**Lrrc1 (Leucine rich repeat containing 1), Rattus norvegicus**

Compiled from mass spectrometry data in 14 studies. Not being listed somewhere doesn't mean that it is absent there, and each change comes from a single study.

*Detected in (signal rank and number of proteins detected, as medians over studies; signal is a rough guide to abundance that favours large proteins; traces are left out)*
neurointermediate lobe of pituitary — rank 2800 of 7400 (2 studies, 2600 to 3000)
R28 cells — rank 2400 of 4200 (1 study)
glomerulus — rank 3000 of 6200 (1 study)
lung — rank 3500 of 7600 (2 studies, 2000 to 5000)
cardiomyocytes — rank 2600 of 4000 (1 study)
testis — rank 3100 of 5600 (1 study)
kidney — rank 3700 of 7300 (3 studies, 2700 to 3800)
atrial cardiomyocytes — rank 2900 of 4400 (1 study)
submandibular gland — rank 3100 of 4700 (1 study)
kidney tubules — rank 3700 of 5900 (1 study)
heart — rank 3600 of 5500 (2 studies, 3100 to 4200)
heart primordium — rank 4300 of 7200 (1 study)
primitive heart tube — rank 4800 of 7100 (1 study)

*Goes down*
neonatal rat ventricular myocytes in culture | Tbx18 transduction vs GFP transduction | 1.8× (n=5)

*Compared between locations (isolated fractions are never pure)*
Rattus norvegicus | tubules vs glomeruli, after ex vivo perifusion | 1.9× lower (n=3)